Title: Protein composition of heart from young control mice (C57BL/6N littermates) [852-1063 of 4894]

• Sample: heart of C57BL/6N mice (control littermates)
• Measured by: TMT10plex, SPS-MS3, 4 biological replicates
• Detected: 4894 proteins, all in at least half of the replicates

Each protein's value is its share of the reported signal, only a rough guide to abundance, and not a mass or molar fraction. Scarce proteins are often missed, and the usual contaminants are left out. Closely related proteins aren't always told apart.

Homer1: 190 ppm; F2: 190 ppm; Mrpl46: 190 ppm; Crkl: 190 ppm; Clasp1: 190 ppm; Snrnp200: 190 ppm; Psmc2: 190 ppm; Myl4: 180 ppm; Rcsd1: 180 ppm; Gbp7: 180 ppm; Akr7a2: 180 ppm; Akr1a1: 180 ppm; Napg: 180 ppm; Psmd1: 180 ppm; H1-4: 180 ppm; Txndc12: 180 ppm; Snx6: 180 ppm; Ppp1r12c: 180 ppm.
Psma6: 180 ppm; Rad23b: 180 ppm; Eif2s1: 180 ppm; Cand2: 180 ppm; Me3: 180 ppm; Cndp2: 180 ppm; Cdc5l: 180 ppm; Mrps31: 180 ppm; Crocc: 180 ppm; Gripap1: 180 ppm; Atp1a2: 180 ppm; Vat1: 180 ppm; Bclaf1: 180 ppm; Macrod1: 180 ppm; Csde1: 180 ppm; Sh3bgrl: 180 ppm; Cyc1: 180 ppm; Myo18b: 180 ppm.
Mrps22: 180 ppm; Mob1a/Mob1b: 180 ppm; Asrgl1: 180 ppm; Ddah2: 180 ppm; Arcn1: 180 ppm; Mrpl11: 180 ppm; Cops7a: 180 ppm; Uso1: 180 ppm; Abcf1: 180 ppm; Itih2: 170 ppm; Ddx46: 170 ppm; Smpx: 170 ppm; Mtco2: 170 ppm; Cirbp: 170 ppm; Ppp1r7: 170 ppm; Ctsd: 170 ppm; Fhod3: 170 ppm; Acad8: 170 ppm.
Dhrs4: 170 ppm; Rmdn1: 170 ppm; Mta2: 170 ppm; Asph: 170 ppm; Mug1: 170 ppm; Iars2: 170 ppm; Snx1: 170 ppm; Cox7a1: 170 ppm; Erp29: 170 ppm; Cfi: 170 ppm; Coq10a: 170 ppm; Huwe1: 170 ppm; Mix23: 170 ppm; Srrm2: 170 ppm; Anxa3: 170 ppm; Nasp: 170 ppm; Hmbs: 170 ppm; Prob1: 170 ppm.
Ap2a1: 170 ppm; S100a6: 170 ppm; Skt: 170 ppm; Pycr3: 170 ppm; Uba2: 170 ppm; Rbpms: 170 ppm; Fyttd1: 170 ppm; Sf1: 170 ppm; Sirt5: 170 ppm; Xpnpep1: 170 ppm; Pnpt1: 170 ppm; U2af1: 170 ppm; Fkbp7: 170 ppm; Ddx21: 170 ppm; Ddx23: 170 ppm; Mif: 170 ppm; Eif1ax: 170 ppm; Elavl1: 170 ppm.
Chtop: 170 ppm; Bgn: 170 ppm; Atp5mg: 170 ppm; Golga2: 170 ppm; Prelp: 160 ppm; Tsfm: 160 ppm; Uqcc3: 160 ppm; Pin1: 160 ppm; Apoa2: 160 ppm; Ddx19a: 160 ppm; Ppp1r13l: 160 ppm; Pcbp1: 160 ppm; Cap2: 160 ppm; Ola1: 160 ppm; Sec16a: 160 ppm; Naxe: 160 ppm; Hspa2: 160 ppm; Hook3: 160 ppm.
Arfgap2: 160 ppm; Rpl35a: 160 ppm; Copa: 160 ppm; Sae1: 160 ppm; Psme2: 160 ppm; Ptgr2: 160 ppm; Naa15: 160 ppm; Septin11: 160 ppm; Mrps28: 160 ppm; Dnajc11: 160 ppm; Csnk2a1: 160 ppm; Set: 160 ppm; Ganab: 160 ppm; Tbcb: 160 ppm; Cst3: 160 ppm; Pcbd2: 160 ppm; Ube2m: 160 ppm; Snrpn/Snrpb: 160 ppm.
Ak4: 160 ppm; Arhgef2: 160 ppm; Nfu1: 160 ppm; Bphl: 160 ppm; Cpox: 160 ppm; Pacsin3: 160 ppm; Perm1: 160 ppm; Srp72: 160 ppm; Serpinf2: 160 ppm; Prpf19: 160 ppm; Epb41l3: 160 ppm; Ctnnb1: 160 ppm; Cfh: 160 ppm; Tpd52l2: 160 ppm; Pmpcb: 160 ppm; Actr2: 160 ppm; Strap: 160 ppm; Cnpy2: 160 ppm.
Fscn1: 160 ppm; Top1: 160 ppm; Atxn2l: 160 ppm; Mdp1: 160 ppm; Col15a1: 160 ppm; Ndufb5: 160 ppm; Txnl1: 160 ppm; Sh3glb2: 160 ppm; Smarca5: 160 ppm; Epb41: 150 ppm; Ubxn6: 150 ppm; Clpb: 150 ppm; Mtatp8: 150 ppm; Clta: 150 ppm; Eif4a1: 150 ppm; Mrpl13: 150 ppm; Vbp1: 150 ppm; Lyrm4: 150 ppm.
Tbca: 150 ppm; Acad10: 150 ppm; Kars1: 150 ppm; Plpbp: 150 ppm; Mrpl30: 150 ppm; Ank1: 150 ppm; Ppa2: 150 ppm; Actr1b: 150 ppm; Prkaca: 150 ppm; Lsm6: 150 ppm; Arhgap31: 150 ppm; Uaca: 150 ppm; Gm20441: 150 ppm; Srp54: 150 ppm; Jph2: 150 ppm; Ppip5k2: 150 ppm; Agrn: 150 ppm; G3bp2: 150 ppm.
Hnrnph1: 150 ppm; RTRAF: 150 ppm; Mrps26: 150 ppm; Thbs1: 150 ppm; Pura: 150 ppm; Lama5: 150 ppm; Arpc3: 150 ppm; Chchd6: 150 ppm; Clic4: 150 ppm; Pcm1: 150 ppm; Itpa: 150 ppm; Stmn1: 150 ppm; Dek: 150 ppm; Hars1: 150 ppm; Sart1: 150 ppm; Hcfc1: 150 ppm; Fbl: 150 ppm; Flii: 150 ppm.
Atxn2: 150 ppm; Mrps35: 140 ppm; Psma4: 140 ppm; Sh3gl1: 140 ppm; Canx: 140 ppm; Eif2s3x: 140 ppm; Cox7c: 140 ppm; Ogn: 140 ppm; Srsf3: 140 ppm; Eif3j1/Eif3j2: 140 ppm; Pdia6: 140 ppm; D8Ertd738e: 140 ppm; Skp1: 140 ppm; Mpi: 140 ppm.